## Proteome of mouse splenic CD8+ T cells expanded ex vivo under vehicle control (1 to 295 of 2366)

CD8+ T cells from mouse spleen were expanded ex vivo, as is done to prepare T cells for adoptive transfer therapy against melanoma, and whole-cell lysates were analysed by label-free proteomics. These cells are the vehicle-treated controls, cultured without the TLR9 agonist CpG.

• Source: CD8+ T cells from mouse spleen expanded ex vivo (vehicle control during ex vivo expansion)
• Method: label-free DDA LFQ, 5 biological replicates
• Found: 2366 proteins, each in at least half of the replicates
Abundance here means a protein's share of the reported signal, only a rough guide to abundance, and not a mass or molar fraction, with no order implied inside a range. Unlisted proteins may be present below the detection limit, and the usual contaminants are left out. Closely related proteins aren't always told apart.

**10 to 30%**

| gene | protein name |
| --- | --- |
| Actg1 | Actin, cytoplasmic 2 |

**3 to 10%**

| symbol | protein |
| --- | --- |
| Hist1h2ap/Hist1h2ao/Hist1h2an/… | Histone H2A type 1-P |
| Hist1h2bp/H2bc12/H2bc4/… | Histone H2B type 1-P |

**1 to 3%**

| gene | description |
| --- | --- |
| Eef1a1 | Elongation factor 1-alpha 1 |
| Eno1 | Alpha-enolase |
| Gapdh | Glyceraldehyde-3-phosphate dehydrogenase |
| Hsp90ab1 | Heat shock protein HSP 90-beta |
| Lcp1 | Plastin-2 |
| Ldha | L-lactate dehydrogenase A chain |
| Pgk1 | Phosphoglycerate kinase 1 |
| Pkm | Pyruvate kinase PKM |
| Tuba1b | Tubulin alpha-1B chain |
| Vim | Vimentin |

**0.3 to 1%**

| gene name | protein name |
| --- | --- |
| Aldoa | Fructose-bisphosphate aldolase A |
| Anxa2 | Annexin A2 |
| Anxa6 | Annexin A6 |
| Atp5f1b | ATP synthase F(1) complex catalytic subunit beta, mitochondrial |
| Cfl1 | Cofilin-1 |
| Coro1a | Coronin-1A |
| Eef2 | Elongation factor 2 |
| Eif4a1 | Eukaryotic initiation factor 4A-I |
| Eif5a | Eukaryotic translation initiation factor 5A-1 |
| Gzmb | Granzyme B(G,H) |
| H3c2 | Histone H3.2 |
| H4c1 | Histone H4 |
| Hnrnpa2b1 | Heterogeneous nuclear ribonucleoproteins A2/B1 |
| Hnrnpa3 | Heterogeneous nuclear ribonucleoprotein A3 |
| Hsp90aa1 | Heat shock protein HSP 90-alpha |
| Hspa8 | Heat shock cognate 71 kDa protein |
| Lgals1 | Galectin-1 |
| Myh9 | Myosin-9 |
| Ncl | Nucleolin |
| Nme2 | Nucleoside diphosphate kinase B |
| Pdia3 | Protein disulfide-isomerase A3 |
| Pfn1 | Profilin-1 |
| Pgam1 | Phosphoglycerate mutase 1 |
| Ppia | Peptidyl-prolyl cis-trans isomerase A |
| Prdx1 | Peroxiredoxin-1 |
| S100a6 | Protein S100-A6 |
| Tkt | Transketolase |
| Tmsb4x | Thymosin beta-4 |
| Tpi1 | Triosephosphate isomerase |
| Tubb4b | Tubulin beta-4B chain |
| Ywhaz | 14-3-3 protein zeta/delta |

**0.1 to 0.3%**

| gene | description |
| --- | --- |
| Actn4 | Alpha-actinin-4 |
| Actr2 | Actin-related protein 2 |
| Actr3 | Actin-related protein 3 |
| Ahcy | Adenosylhomocysteinase |
| Anp32a | Acidic leucine-rich nuclear phosphoprotein 32 family member A |
| Arhgdia | Rho GDP-dissociation inhibitor 1 |
| Arpc2 | Actin-related protein 2/3 complex subunit 2 |
| Atic | Bifunctional purine biosynthesis protein ATIC |
| Atp5f1a | ATP synthase F(1) complex subunit alpha, mitochondrial |
| Cad | Multifunctional protein CAD |
| Calm3/Calm2/Calm1 | Calmodulin-3 |
| Calr | Calreticulin |
| Cap1 | Adenylyl cyclase-associated protein 1 |
| Cct2 | T-complex protein 1 subunit beta |
| Cct3 | T-complex protein 1 subunit gamma |
| Cct4 | T-complex protein 1 subunit delta |
| Cct5 | T-complex protein 1 subunit epsilon |
| Cct6a | T-complex protein 1 subunit zeta |
| Cct7 | T-complex protein 1 subunit eta |
| Cct8 | T-complex protein 1 subunit theta |
| Clic1 | Chloride intracellular channel protein 1 |
| Cltc | Clathrin heavy chain 1 |
| Cndp2 | Cytosolic non-specific dipeptidase |
| Ddx39a | ATP-dependent RNA helicase DDX39A |
| Ddx5 | Probable ATP-dependent RNA helicase DDX5 |
| Eef1g | Elongation factor 1-gamma |
| Fasn | Fatty acid synthase |
| Gdi2 | Rab GDP dissociation inhibitor beta |
| Gimap4 | GTPase IMAP family member 4 |
| Got2 | Aspartate aminotransferase, mitochondrial |
| Gpi | Glucose-6-phosphate isomerase |
| H1-2 | Histone H1.2 |
| H2az2/H2az1 | Histone H2A.V |
| Hmgb1 | High mobility group protein B1 |
| Hmgb2 | High mobility group protein B2 |
| Hnrnpa1 | Heterogeneous nuclear ribonucleoprotein A1 |
| Hnrnpf | Heterogeneous nuclear ribonucleoprotein F |
| Hnrnpk | Heterogeneous nuclear ribonucleoprotein K |
| Hnrnpl | Heterogeneous nuclear ribonucleoprotein L |
| Hnrnpm | Heterogeneous nuclear ribonucleoprotein M |
| Hnrnpu | Heterogeneous nuclear ribonucleoprotein U |
| Hsp90b1 | Endoplasmin |
| Hspa5 | Endoplasmic reticulum chaperone BiP |
| Hspd1 | 60 kDa heat shock protein, mitochondrial |
| Kpnb1 | Importin subunit beta-1 |
| Lgals3 | Galectin-3 |
| Lmnb1 | Lamin-B1 |
| Mdh2 | Malate dehydrogenase, mitochondrial |
| Mif | Macrophage migration inhibitory factor |
| Msn | Moesin |
| Myl6 | Myosin light polypeptide 6 |
| Npm1 | Nucleophosmin |
| P4hb | Protein disulfide-isomerase |
| Pa2g4 | Proliferation-associated protein 2G4 |
| Pabpc1 | Polyadenylate-binding protein 1 |
| Park7 | Parkinson disease protein 7 homolog |
| Pcbp1 | Poly(rC)-binding protein 1 |
| Pcna | Proliferating cell nuclear antigen |
| Pfkp | ATP-dependent 6-phosphofructokinase, platelet type |
| Phgdh | D-3-phosphoglycerate dehydrogenase |
| Psme1 | Proteasome activator complex subunit 1 |
| Ptbp1 | Polypyrimidine tract-binding protein 1 |
| Ptma | Prothymosin alpha |
| Ptprc | Receptor-type tyrosine-protein phosphatase C |
| Rack1 | Small ribosomal subunit protein RACK1 |
| Ran | GTP-binding nuclear protein Ran |
| Rbm3 | RNA-binding protein 3 |
| Rpl13 | Large ribosomal subunit protein eL13 |
| Rpl15 | Large ribosomal subunit protein eL15 |
| Rpl3 | Large ribosomal subunit protein uL3 |
| Rpl4 | Large ribosomal subunit protein uL4 |
| Rpl5 | Large ribosomal subunit protein uL18 |
| Rpl6 | Large ribosomal subunit protein eL6 |
| Rpl7 | Large ribosomal subunit protein uL30 |
| Rpl7a | Large ribosomal subunit protein eL8 |
| Rplp0 | Large ribosomal subunit protein uL10 |
| Rplp2 | Large ribosomal subunit protein P2 |
| Rps12 | Small ribosomal subunit protein eS12 |
| Rps2 | Small ribosomal subunit protein uS5 |
| Rps3 | Small ribosomal subunit protein uS3 |
| Rps3a | Small ribosomal subunit protein eS1 |
| Rps4x | Small ribosomal subunit protein eS4 |
| Rps8 | Small ribosomal subunit protein eS8 |
| Rps9 | Small ribosomal subunit protein uS4 |
| Rpsa | Small ribosomal subunit protein uS2 |
| S100a4 | Protein S100-A4 |
| Septin1 | Septin-1 |
| Set | Protein SET |
| Shmt2 | Serine hydroxymethyltransferase, mitochondrial |
| Slc25a5 | ADP/ATP translocase 2 |
| Tagln2 | Transgelin-2 |
| Tcp1 | T-complex protein 1 subunit alpha |
| Tfrc | Transferrin receptor protein 1 |
| Thy1 | Thy-1 membrane glycoprotein |
| Tln1 | Talin-1 |
| Tpm3 | Tropomyosin alpha-3 chain |
| Tubb5 | Tubulin beta-5 chain |
| Txn | Thioredoxin |
| Uba1 | Ubiquitin-like modifier-activating enzyme 1 |
| Vcp | Transitional endoplasmic reticulum ATPase |
| Ywhae | 14-3-3 protein epsilon |

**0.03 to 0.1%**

| gene | protein name |
| --- | --- |
| Aco2 | Aconitate hydratase, mitochondrial |
| Adsl | Adenylosuccinate lyase |
| Ahnak | AHNAK nucleoprotein |
| Akr1b1 | Aldo-keto reductase family 1 member B1 |
| Anp32b | Acidic leucine-rich nuclear phosphoprotein 32 family member B |
| Anxa5 | Annexin A5 |
| Arhgdib | Rho GDP-dissociation inhibitor 2 |
| Arhgef1 | Rho guanine nucleotide exchange factor 1 |
| Arpc1b | Actin-related protein 2/3 complex subunit 1B |
| Arpc4 | Actin-related protein 2/3 complex subunit 4 |
| C1qbp | Complement component 1 Q subcomponent-binding protein, mitochondrial |
| Cand1 | Cullin-associated NEDD8-dissociated protein 1 |
| Capza1 | F-actin-capping protein subunit alpha-1 |
| Capzb | F-actin-capping protein subunit beta |
| Cbx3 | Chromobox protein homolog 3 |
| Cotl1 | Coactosin-like protein |
| Cox5a | Cytochrome c oxidase subunit 5A, mitochondrial |
| Cs | Citrate synthase, mitochondrial |
| Dars1 | Aspartate--tRNA ligase, cytoplasmic |
| Ddb1 | DNA damage-binding protein 1 |
| Ddx3x/D1Pas1 | ATP-dependent RNA helicase DDX3X |
| Dhx9 | ATP-dependent RNA helicase A |
| Dpysl2 | Dihydropyrimidinase-related protein 2 |
| Eef1b | Elongation factor 1-beta |
| Eef1d | Elongation factor 1-delta |
| Eftud2 | 116 kDa U5 small nuclear ribonucleoprotein component |
| Eif2s1 | Eukaryotic translation initiation factor 2 subunit 1 |
| Eif2s3x | Eukaryotic translation initiation factor 2 subunit 3, X-linked |
| Eif3a | Eukaryotic translation initiation factor 3 subunit A |
| Eif3b | Eukaryotic translation initiation factor 3 subunit B |
| Eif3c | Eukaryotic translation initiation factor 3 subunit C |
| Eif3f | Eukaryotic translation initiation factor 3 subunit F |
| Eprs1 | Bifunctional glutamate/proline--tRNA ligase |
| Ero1a | ERO1-like protein alpha |
| Ezr | Ezrin |
| Fbl | rRNA 2'-O-methyltransferase fibrillarin |
| Fdps | Farnesyl pyrophosphate synthase |
| Flna | Filamin-A |
| Fmnl1 | Formin-like protein 1 |
| Fubp1 | Far upstream element-binding protein 1 |
| G3bp1 | Ras GTPase-activating protein-binding protein 1 |
| Ganab | Neutral alpha-glucosidase AB |
| Gars1 | Glycine--tRNA ligase |
| Gart | Trifunctional purine biosynthetic protein adenosine-3 |
| Gm49804 | Small ribosomal subunit protein eS10 |
| Gsto1 | Glutathione S-transferase omega-1 |
| Gstp1 | Glutathione S-transferase P 1 |
| Gvin1 | Interferon-induced very large GTPase 1 |
| Gzmc | Granzyme C |
| H2-D1 | H-2 class I histocompatibility antigen, D-B alpha chain |
| Hint1 | Adenosine 5'-monophosphoramidase HINT1 |
| Hnrnpab | Heterogeneous nuclear ribonucleoprotein A/B |
| Hnrnpc | Heterogeneous nuclear ribonucleoproteins C1/C2 |
| Hnrnpd | Heterogeneous nuclear ribonucleoprotein D0 |
| Hnrnph1 | Heterogeneous nuclear ribonucleoprotein H |
| Hprt1 | Hypoxanthine-guanine phosphoribosyltransferase |
| Hspa4 | Heat shock 70 kDa protein 4 |
| Hspa9 | Stress-70 protein, mitochondrial |
| Hspe1 | 10 kDa heat shock protein, mitochondrial |
| Impdh2 | Inosine-5'-monophosphate dehydrogenase 2 |
| Ipo5 | Importin-5 |
| Kars1 | Lysine--tRNA ligase |
| Lsp1 | Lymphocyte-specific protein 1 |
| Lta4h | Leukotriene A-4 hydrolase |
| Macroh2a1 | Core histone macro-H2A.1 |
| Mcm2 | DNA replication licensing factor MCM2 |
| Mcm3 | DNA replication licensing factor MCM3 |
| Mcm4 | DNA replication licensing factor MCM4 |
| Mcm6 | DNA replication licensing factor MCM6 |
| Mcm7 | DNA replication licensing factor MCM7 |
| Mdh1 | Malate dehydrogenase, cytoplasmic |
| Mthfd1l | Monofunctional C1-tetrahydrofolate synthase, mitochondrial |
| Nap1l1 | Nucleosome assembly protein 1-like 1 |
| Nono | Non-POU domain-containing octamer-binding protein |
| Paics | Bifunctional phosphoribosylaminoimidazole carboxylase/phosphoribosylaminoimidazole succinocarboxamide synthetase |
| Pcbp2 | Poly(rC)-binding protein 2 |
| Pdcd6ip | Programmed cell death 6-interacting protein |
| Pdia6 | Protein disulfide-isomerase A6 |
| Pfas | Phosphoribosylformylglycinamidine synthase |
| Phb1 | Prohibitin 1 |
| Plec | Plectin |
| Ppa1 | Inorganic pyrophosphatase |
| Ppp1ca | Serine/threonine-protein phosphatase PP1-alpha catalytic subunit |
| Ppp2r1a | Serine/threonine-protein phosphatase 2A 65 kDa regulatory subunit A alpha isoform |
| Prdx2 | Peroxiredoxin-2 |
| Prdx6 | Peroxiredoxin-6 |
| Prmt1 | Protein arginine N-methyltransferase 1 |
| Psat1 | Phosphoserine aminotransferase |
| Psma1 | Proteasome subunit alpha type-1 |
| Psma3 | Proteasome subunit alpha type-3 |
| Psma4 | Proteasome subunit alpha type-4 |
| Psma5 | Proteasome subunit alpha type-5 |
| Psma6 | Proteasome subunit alpha type-6 |
| Psma7 | Proteasome subunit alpha type-7 |
| Psmd11 | 26S proteasome non-ATPase regulatory subunit 11 |
| Psmd13 | 26S proteasome non-ATPase regulatory subunit 13 |
| Psmd2 | 26S proteasome non-ATPase regulatory subunit 2 |
| Psme2 | Proteasome activator complex subunit 2 |
| Ptges3 | Prostaglandin E synthase 3 |
| Rac2 | Ras-related C3 botulinum toxin substrate 2 |
| Ranbp1 | Ran-specific GTPase-activating protein |
| Rbbp7 | Histone-binding protein RBBP7 |
| Rcc2 | Protein RCC2 |
| Rpl10/Rpl10l | Large ribosomal subunit protein uL16 |
| Rpl11 | Large ribosomal subunit protein uL5 |
| Rpl13a | Large ribosomal subunit protein uL13 |
| Rpl17 | Large ribosomal subunit protein uL22 |
| Rpl18 | Large ribosomal subunit protein eL18 |
| Rpl18a | Large ribosomal subunit protein eL20 |
| Rpl19 | Large ribosomal subunit protein eL19 |
| Rpl21 | Large ribosomal subunit protein eL21 |
| Rpl23a | Large ribosomal subunit protein uL23 |
| Rpl27 | Large ribosomal subunit protein eL27 |
| Rpl27a | Large ribosomal subunit protein uL15 |
| Rpl30 | Large ribosomal subunit protein eL30 |
| Rpl8 | Large ribosomal subunit protein uL2 |
| Rplp1 | Large ribosomal subunit protein P1 |
| Rps11 | Small ribosomal subunit protein uS17 |
| Rps13 | Small ribosomal subunit protein uS15 |
| Rps15 | Small ribosomal subunit protein uS19 |
| Rps16 | Small ribosomal subunit protein uS9 |
| Rps18 | Small ribosomal subunit protein uS13 |
| Rps19 | Small ribosomal subunit protein eS19 |
| Rps25 | Small ribosomal subunit protein eS25 |
| Rps27a | Ubiquitin-ribosomal protein eS31 fusion protein |
| Rps5 | Small ribosomal subunit protein uS7 |
| Rps7 | Small ribosomal subunit protein eS7 |
| Rrm1 | Ribonucleoside-diphosphate reductase large subunit |
| Rrp1b | Ribosomal RNA processing protein 1 homolog B |
| S100a11 | Protein S100-A11 |
| Samhd1 | Deoxynucleoside triphosphate triphosphohydrolase SAMHD1 |
| Sars1 | Serine--tRNA ligase, cytoplasmic |
| Septin9 | Septin-9 |
| Sf3b3 | Splicing factor 3B subunit 3 |
| Sfpq | Splicing factor, proline- and glutamine-rich |
| Sh3bgrl3 | SH3 domain-binding glutamic acid-rich-like protein 3 |
| Snd1 | Staphylococcal nuclease domain-containing protein 1 |
| Snrnp200 | U5 small nuclear ribonucleoprotein 200 kDa helicase |
| Snu13 | NHP2-like protein 1 |
| Sptan1 | Spectrin alpha chain, non-erythrocytic 1 |
| Srsf3 | Serine/arginine-rich splicing factor 3 |
| Stat1 | Signal transducer and activator of transcription 1 |
| Stip1 | Stress-induced-phosphoprotein 1 |
| Tnpo1 | Transportin-1 |
| Tpt1 | Translationally-controlled tumor protein |
| Trim28 | Transcription intermediary factor 1-beta |
| Uba2 | SUMO-activating enzyme subunit 2 |
| Vars1 | Valine--tRNA ligase |
| Wdr1 | WD repeat-containing protein 1 |
| Ywhah | 14-3-3 protein eta |

Besides actin, histones and glycolytic enzymes such as enolase, GAPDH, lactate dehydrogenase A and pyruvate kinase, the most abundant proteins include the leukocyte proteins plastin-2 and coronin-1A and the cytotoxic protease granzyme B. This is consistent with proliferating, activated effector T cells.